**CD630_03300 (Phospholipase, patatin family) in Clostridioides difficile**

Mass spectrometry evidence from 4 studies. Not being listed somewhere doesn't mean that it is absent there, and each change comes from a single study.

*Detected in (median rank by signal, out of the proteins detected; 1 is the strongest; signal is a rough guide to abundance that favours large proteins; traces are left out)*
- cultured cells | #420 of 1600 (3 studies, 360 to 490)
- cultured cells (Clostridioides difficile with Agathobacter rectalis) | #540 of 1700 (1 study)

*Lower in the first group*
- spores of Clostridioides difficile 630 vs vegetative cells of Clostridioides difficile 630 grown in culture | spores vs vegetative cells | 2.3-fold (n=3)